## Homo sapiens SCN8A Sodium channel protein type 8 subunit alpha [Q9UQD0]

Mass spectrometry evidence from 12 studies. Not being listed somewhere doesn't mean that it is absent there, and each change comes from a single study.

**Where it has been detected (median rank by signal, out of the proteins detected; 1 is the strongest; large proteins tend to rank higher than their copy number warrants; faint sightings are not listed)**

heart left ventricle — #1400 of 2500 (1 study)
prefrontal cortex — #3000 of 8500 (1 study)
cerebral cortex — #2900 of 6100 (2 studies, 2000 to 3700)
white matter — #3200 of 6900 (1 study)
substantia nigra — #2900 of 5000 (2 studies, 2400 to 3400)
temporal cortex — #3100 of 5300 (1 study)
pancreatic neuroendocrine neoplasm — #3900 of 7000 (1 study)
medulloblastoma — #4700 of 8200 (1 study)
medulloblastoma tumor — #4800 of 8300 (1 study)
A673 cells — #4400 of 6300 (1 study)

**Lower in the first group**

laser-capture microdissected dentate gyrus of human hippocampus | semantic dementia vs non-demented controls | 1.6× (n=15)

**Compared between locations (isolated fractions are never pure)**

cortical brain tissue of healthy adult humans | isolated cerebral vessels vs bulk cortical tissue | quantified only in Bulk tissue (n=4)